# Xylanase activity-based probe 2 pull-down from Clostridium thermocellum culture supernatant

The secretome of Clostridium thermocellum DSM 2360 grown on cellobiose holds free and cellulosome-bound carbohydrate-active enzymes. Here it was treated with biotinylated probe 2 or with a DMSO control, and the labelled proteins were enriched on streptavidin beads. Probe 2 belongs to a set of cyclophellitol-derived, xylan-mimicking probes that covalently trap the catalytic nucleophile of retaining xylanases. The probes in this set differ in their arabinofuranose or glucuronic acid decorations.

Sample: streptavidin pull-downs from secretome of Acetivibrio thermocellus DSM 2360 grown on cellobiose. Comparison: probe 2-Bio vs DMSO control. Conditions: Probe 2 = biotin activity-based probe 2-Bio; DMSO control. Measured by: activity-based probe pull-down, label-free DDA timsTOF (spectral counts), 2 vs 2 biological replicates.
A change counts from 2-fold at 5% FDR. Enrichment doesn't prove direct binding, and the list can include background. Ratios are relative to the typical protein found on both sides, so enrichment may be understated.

Of 66 proteins tested, 4 were enriched.

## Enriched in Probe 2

| Gene | Description | Factor | Consistent replicates | q |
| --- | --- | --- | --- | --- |
| Cthe_1838 | Beta-xylanase | 230x | 2/2 | 0.003 |

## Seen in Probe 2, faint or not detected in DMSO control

| Symbol | Protein name | Replicates detected |
| --- | --- | --- |
| Cthe_0912 | Beta-xylanase | 2/2 |
| xynZ | Endo-1,4-beta-xylanase Z | 2/2 |
| Cthe_2590 | Beta-xylanase | 2/2 |

Four annotated xylanases, among them xylanase Z, dominate the enrichment. All of them are typical targets of the xylobiose-configured probe core.